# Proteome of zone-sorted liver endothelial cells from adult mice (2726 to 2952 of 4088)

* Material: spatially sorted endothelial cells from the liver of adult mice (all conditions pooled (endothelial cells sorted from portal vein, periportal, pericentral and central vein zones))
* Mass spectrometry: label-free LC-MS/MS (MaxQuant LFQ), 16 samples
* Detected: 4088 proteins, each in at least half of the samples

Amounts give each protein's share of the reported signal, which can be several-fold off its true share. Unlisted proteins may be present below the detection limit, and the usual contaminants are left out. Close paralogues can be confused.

Shoc2 (Leucine-rich repeat protein SHOC-2): 24 ppm; Rxra (Retinoic acid receptor RXR-alpha): 24 ppm; Rufy3 (Protein RUFY3): 24 ppm; Tradd (Tumor necrosis factor receptor type 1-associated DEATH domain protein): 24 ppm; Rdh14 (Retinol dehydrogenase 14): 24 ppm; Dgkh (Diacylglycerol kinase eta): 24 ppm; Hecw2 (E3 ubiquitin-protein ligase HECW2): 23 ppm; Taf2 (Transcription initiation factor TFIID subunit 2): 23 ppm, seen in 14 of 16; Emd (Emerin): 23 ppm; Abcf2 (ATP-binding cassette sub-family F member 2): 23 ppm; Pip4p2 (Type 2 phosphatidylinositol 4,5-bisphosphate 4-phosphatase): 23 ppm; Parp10 (Protein mono-ADP-ribosyltransferase PARP10): 23 ppm; Cux1 (Homeobox protein cut-like 1): 23 ppm.
Hagh (Hydroxyacylglutathione hydrolase, mitochondrial): 23 ppm; Cdc42ep2 (Cdc42 effector protein 2): 23 ppm; Irf2bp1 (Interferon regulatory factor 2-binding protein 1): 23 ppm; Rnf114 (E3 ubiquitin-protein ligase RNF114): 23 ppm; Kpna6 (Importin subunit alpha-7): 23 ppm; Acp2 (Lysosomal acid phosphatase): 23 ppm; Rbpms (RNA-binding protein with multiple splicing): 23 ppm; Grb2 (Growth factor receptor-bound protein 2): 23 ppm; Txnip (Thioredoxin-interacting protein): 23 ppm; Lpar6 (Lysophosphatidic acid receptor 6): 23 ppm; Rbfox2/Rbfox1 (RNA binding protein fox-1 homolog 2): 23 ppm; Pnn (Pinin): 23 ppm; Zswim8 (Zinc finger SWIM domain-containing protein 8): 23 ppm.
Mlkl (Mixed lineage kinase domain-like protein): 23 ppm; Rad23a (UV excision repair protein RAD23): 23 ppm; Dst (Dystonin): 23 ppm; Mdc1 (Mediator of DNA damage checkpoint protein 1): 23 ppm, seen in 15 of 16; Rpl32 (Large ribosomal subunit protein eL32): 23 ppm; Slc38a10 (Solute carrier family 38 member 10): 23 ppm; Cryzl2 (Quinone oxidoreductase-like protein 2): 23 ppm; Slc25a20 (Mitochondrial carnitine/acylcarnitine carrier protein): 23 ppm; Pef1 (Peflin): 23 ppm; Tmed2 (Transmembrane emp24 domain-containing protein 2): 23 ppm; Nmral1 (NmrA-like family domain-containing protein 1): 23 ppm; Ube2m (NEDD8-conjugating enzyme Ubc12): 23 ppm; Aldh1a1/Aldh1a7 (Aldehyde dehydrogenase 1A1): 23 ppm.
Masp1 (Mannan-binding lectin serine protease 1): 23 ppm; Gypc (Glycophorin-C): 23 ppm; Chst7 (Carbohydrate sulfotransferase 7): 23 ppm; Ptdss1 (Phosphatidylserine synthase 1): 23 ppm; Cdkn2aip (CDKN2A-interacting protein): 23 ppm, seen in 15 of 16; Nek7 (Serine/threonine-protein kinase Nek7): 23 ppm; Lamtor3 (Ragulator complex protein LAMTOR3): 23 ppm; Ubash3b (Ubiquitin-associated and SH3 domain-containing protein B): 23 ppm; Fkbp3 (Peptidyl-prolyl cis-trans isomerase FKBP3): 22 ppm; Dpy19l1 (Protein C-mannosyl-transferase DPY19L1): 22 ppm; Cyth1 (Cytohesin-1): 22 ppm, seen in 14 of 16; Mesd (LRP chaperone MESD): 22 ppm; Snrpg (Small nuclear ribonucleoprotein G): 22 ppm.
Ddx18 (ATP-dependent RNA helicase DDX18): 22 ppm; Arpc1a (Actin-related protein 2/3 complex subunit 1A): 22 ppm; Rbm3 (RNA-binding protein 3): 22 ppm; Egfr (Epidermal growth factor receptor): 22 ppm; Osgep (tRNA N6-adenosine threonylcarbamoyltransferase): 22 ppm; S100a16 (Protein S100-A16): 22 ppm; Pigk (GPI-anchor transamidase): 22 ppm; Pdhx (Pyruvate dehydrogenase protein X component, mitochondrial): 22 ppm; Ppp2r5c (Serine/threonine-protein phosphatase 2A 56 kDa regulatory subunit gamma isoform): 22 ppm; Ash2l (Set1/Ash2 histone methyltransferase complex subunit ASH2): 22 ppm; Mtnd5 (NADH-ubiquinone oxidoreductase chain 5): 22 ppm; Abraxas2 (BRISC complex subunit Abraxas 2): 22 ppm; Ints5 (Integrator complex subunit 5): 22 ppm.
Rap2b/Rap2a (Ras-related protein Rap-2b): 22 ppm; Ces1f (Carboxylesterase 1F): 22 ppm; Rsl1d1 (Ribosomal L1 domain-containing protein 1): 22 ppm; Virma (Protein virilizer homolog): 22 ppm; Pld3 (5'-3' exonuclease PLD3): 22 ppm; Bsg (Basigin): 22 ppm; Ppwd1 (Peptidylprolyl isomerase domain and WD repeat-containing protein 1): 22 ppm; Dennd6a (Protein DENND6A): 22 ppm; Nup58 (Nucleoporin p58/p45): 22 ppm; Lamtor1 (Ragulator complex protein LAMTOR1): 22 ppm; Cdc73 (Parafibromin): 22 ppm; Carhsp1 (Calcium-regulated heat stable protein 1): 22 ppm, seen in 15 of 16; Tle1/Tle4 (Transducin-like enhancer protein 1): 22 ppm.
Mfap1b/Mfap1a (Microfibrillar-associated protein 1B): 22 ppm; Rab27a (Ras-related protein Rab-27A): 22 ppm; Slc27a4 (Long-chain fatty acid transport protein 4): 22 ppm; Ndufb4 (NADH dehydrogenase [ubiquinone] 1 beta subcomplex subunit 4): 22 ppm; Golm1 (Golgi membrane protein 1): 22 ppm; Fndc3b (Fibronectin type III domain-containing protein 3B): 22 ppm; Casp3 (Caspase-3): 22 ppm; IntS13 (Integrator complex subunit 13): 22 ppm; Trp53i11 (Tumor protein p53-inducible protein 11): 22 ppm; Tut1 (Speckle targeted PIP5K1A-regulated poly(A) polymerase): 22 ppm; Ppat (Amidophosphoribosyltransferase): 22 ppm; Clec1b (C-type lectin domain family 1 member B): 22 ppm; Dgke (Diacylglycerol kinase epsilon): 21 ppm.
Dip2b (Disco-interacting protein 2 homolog B): 21 ppm; Armc1 (Armadillo repeat-containing protein 1): 21 ppm, seen in 15 of 16; 5730455P16Rik (Protein Njmu-R1): 21 ppm; Nqo1 (NAD(P)H dehydrogenase [quinone] 1): 21 ppm; Fadd (FAS-associated death domain protein): 21 ppm; Brcc3 (Lys-63-specific deubiquitinase BRCC36): 21 ppm; Atp5mg (ATP synthase F(0) complex subunit g, mitochondrial): 21 ppm; Ndufs8 (NADH dehydrogenase [ubiquinone] iron-sulfur protein 8, mitochondrial): 21 ppm; Plcb1 (1-phosphatidylinositol 4,5-bisphosphate phosphodiesterase beta-1): 21 ppm; S100a13 (Protein S100-A13): 21 ppm; Exosc10 (Exosome complex component 10): 21 ppm; Tbcb (Tubulin-folding cofactor B): 21 ppm; Hspa4l (Heat shock 70 kDa protein 4L): 21 ppm.
Fbxo22 (F-box only protein 22): 21 ppm; Sphk2 (Sphingosine kinase 2): 21 ppm; Myzap (Myocardial zonula adherens protein): 21 ppm; Serinc3 (Serine incorporator 3): 21 ppm, seen in 15 of 16; Creld2 (Protein disulfide isomerase Creld2): 21 ppm; Mapkapk2 (MAP kinase-activated protein kinase 2): 21 ppm; Exosc9 (Exosome complex component RRP45): 21 ppm; Cxxc1 (CXXC-type zinc finger protein 1): 21 ppm; Gsn (Gelsolin): 21 ppm; S100a11 (Protein S100-A11): 21 ppm; Cog8 (Conserved oligomeric Golgi complex subunit 8): 21 ppm; Vamp7 (Vesicle-associated membrane protein 7): 21 ppm; Hba (Hemoglobin subunit alpha): 21 ppm, seen in 15 of 16.
Gmfg (Glia maturation factor gamma): 21 ppm; Ppp2r1b (Serine/threonine-protein phosphatase 2A 65 kDa regulatory subunit A beta isoform): 21 ppm; Foxk1 (Forkhead box protein K1): 21 ppm; St3gal6 (Type 2 lactosamine alpha-2,3-sialyltransferase): 21 ppm; Mad1l1 (Mitotic spindle assembly checkpoint protein MAD1): 21 ppm; Cep170 (Centrosomal protein of 170 kDa): 21 ppm; Itfg1 (T-cell immunomodulatory protein): 21 ppm; Ints7 (Integrator complex subunit 7): 21 ppm; Serping1 (Plasma protease C1 inhibitor): 21 ppm; Rusf1 (RUS family member 1): 21 ppm; Acp1 (Low molecular weight phosphotyrosine protein phosphatase): 21 ppm; Prp4k (Serine/threonine-protein kinase PRP4 homolog): 21 ppm; Ripk3 (Receptor-interacting serine/threonine-protein kinase 3): 21 ppm.
Dennd5a (DENN domain-containing protein 5A): 21 ppm; Lemd3 (Inner nuclear membrane protein Man1): 21 ppm; Rtf1 (RNA polymerase-associated protein RTF1 homolog): 21 ppm; Hmox1 (Heme oxygenase 1): 21 ppm; Ric8a (Chaperone Ric-8A): 21 ppm; Elovl1 (Very long chain fatty acid elongase 1): 21 ppm, seen in 14 of 16; Anapc4 (Anaphase-promoting complex subunit 4): 21 ppm; Ghdc (GH3 domain-containing protein): 21 ppm; Rras2 (Ras-related protein R-Ras2): 21 ppm; Kti12 (Protein KTI12 homolog): 20 ppm; Clec1a (C-type lectin domain family 1 member A): 20 ppm; Kif20b (Kinesin-like protein KIF20B): 20 ppm, seen in 15 of 16; Rpa2 (Replication protein A 32 kDa subunit): 20 ppm.
Rpl36a (Large ribosomal subunit protein eL42): 20 ppm; Trmt2a (tRNA (uracil-5-)-methyltransferase homolog A): 20 ppm; Ube2z (Ubiquitin-conjugating enzyme E2 Z): 20 ppm; Filip1 (Filamin-A-interacting protein 1): 20 ppm, seen in 13 of 16; Nup43 (Nucleoporin Nup43): 20 ppm; Psme3 (Proteasome activator complex subunit 3): 20 ppm; Emcn (Endomucin): 20 ppm; Pip5k1a (Phosphatidylinositol 4-phosphate 5-kinase type-1 alpha): 20 ppm; Tbcel (Tubulin-specific chaperone cofactor E-like protein): 20 ppm; Gtf3c2 (General transcription factor 3C polypeptide 2): 20 ppm; Ano6 (Anoctamin-6): 20 ppm; Hbb-b1/Hbb-b2 (Hemoglobin subunit beta-1): 20 ppm, seen in 15 of 16; Cog6 (Conserved oligomeric Golgi complex subunit 6): 20 ppm.
Rad50 (DNA repair protein RAD50): 20 ppm; Wdfy2 (WD repeat and FYVE domain-containing protein 2): 20 ppm; Mest (Mesoderm-specific transcript protein): 20 ppm; C8g (Complement component C8 gamma chain): 20 ppm; C5ar2 (C5a anaphylatoxin chemotactic receptor 2): 20 ppm; Erlec1 (Endoplasmic reticulum lectin 1): 20 ppm, seen in 15 of 16; Ahsg (Alpha-2-HS-glycoprotein): 20 ppm; Taf4 (TATA-box binding protein associated factor 4): 20 ppm; Crocc (Rootletin): 20 ppm; Pold2 (DNA polymerase delta subunit 2): 20 ppm; Ndufs7 (NADH dehydrogenase [ubiquinone] iron-sulfur protein 7, mitochondrial): 20 ppm; Gtf3c4 (General transcription factor 3C polypeptide 4): 20 ppm; Tpcn1 (Two pore calcium channel protein 1): 20 ppm.
Cc2d1b (Coiled-coil and C2 domain-containing protein 1B): 20 ppm; Anapc7 (Anaphase-promoting complex subunit 7): 20 ppm; Pnpt1 (Polyribonucleotide nucleotidyltransferase 1, mitochondrial): 20 ppm; Fn3krp (Ketosamine-3-kinase): 20 ppm; Tmem201 (Transmembrane protein 201): 20 ppm; Tmx4 (Thioredoxin-related transmembrane protein 4): 20 ppm; Reep3 (Receptor expression-enhancing protein 3): 20 ppm; Slc4a1ap (Solute carrier family 4 (anion exchanger), member 1, adaptor protein): 20 ppm; Slc27a2 (Long-chain fatty acid transport protein 2): 20 ppm; Hbs1l (HBS1-like protein): 20 ppm; Chmp2a (Charged multivesicular body protein 2a): 20 ppm; Ugt2b1 (UDP-glucuronosyltransferase): 20 ppm; Kiaa0513 (Uncharacterized protein KIAA0513): 20 ppm.
Tnip1 (TNFAIP3-interacting protein 1): 20 ppm, seen in 15 of 16; Nhsl2 (NHS-like protein 2): 19 ppm; Slco1b2 (Solute carrier organic anion transporter family member 1B2): 19 ppm; Vipas39 (Spermatogenesis-defective protein 39 homolog): 19 ppm; Ndufa12 (NADH dehydrogenase [ubiquinone] 1 alpha subcomplex subunit 12): 19 ppm; Yif1b (Protein YIF1B): 19 ppm; Pik3ca (Phosphatidylinositol 4,5-bisphosphate 3-kinase catalytic subunit alpha isoform): 19 ppm, seen in 14 of 16; Hspa14 (Heat shock 70 kDa protein 14): 19 ppm; Rfk (Riboflavin kinase): 19 ppm; Leo1 (RNA polymerase-associated protein LEO1): 19 ppm; Rfx1 (MHC class II regulatory factor RFX1): 19 ppm; Fdxr (NADPH:adrenodoxin oxidoreductase, mitochondrial): 19 ppm; Abcc3 (ATP-binding cassette sub-family C member 3): 19 ppm.
Cav1 (Caveolin-1): 19 ppm; Ltn1 (E3 ubiquitin-protein ligase listerin): 19 ppm; Aldh5a1 (Succinate-semialdehyde dehydrogenase, mitochondrial): 19 ppm; Gfm1 (Elongation factor G, mitochondrial): 19 ppm; Isoc2a (Isochorismatase domain-containing protein 2A): 19 ppm; Crnkl1 (Crooked neck-like protein 1): 19 ppm; Srd5a3 (Polyprenal reductase): 19 ppm, seen in 15 of 16; Plekha2 (Pleckstrin homology domain-containing family A member 2): 19 ppm; Dhrs4 (Dehydrogenase/reductase SDR family member 4): 19 ppm; Pgm2l1 (Glucose 1,6-bisphosphate synthase): 19 ppm; C4b (Complement C4-B): 19 ppm; Epdr1 (Mammalian ependymin-related protein 1): 19 ppm; Atp7a (Copper-transporting ATPase 1): 19 ppm.
Spcs3 (Signal peptidase complex subunit 3): 19 ppm; Uchl5 (Ubiquitin carboxyl-terminal hydrolase isozyme L5): 19 ppm; Calcoco1 (Calcium-binding and coiled-coil domain-containing protein 1): 19 ppm; Samd4b (Protein Smaug homolog 2): 19 ppm; Ctsl (Procathepsin L): 19 ppm; Nelfa (Negative elongation factor A): 19 ppm; Elp3 (Elongator complex protein 3): 19 ppm; Eif1ax/Eif1a (Eukaryotic translation initiation factor 1A, X-chromosomal): 19 ppm; Dbn1 (Drebrin): 19 ppm; Ints11 (Integrator complex subunit 11): 19 ppm; Lrrc40 (Leucine-rich repeat-containing protein 40): 19 ppm; Cdc42ep4 (Cdc42 effector protein 4): 19 ppm; Kdm2a (Lysine-specific demethylase 2A): 19 ppm.
Nit1 (Deaminated glutathione amidase): 19 ppm; Tiprl (TIP41-like protein): 19 ppm; Tie1 (Tyrosine-protein kinase receptor Tie-1): 19 ppm; Cpped1 (Serine/threonine-protein phosphatase CPPED1): 19 ppm; Ocrl (Inositol polyphosphate 5-phosphatase OCRL): 19 ppm; Akr1c13 (Aldo-keto reductase family 1 member C13): 19 ppm.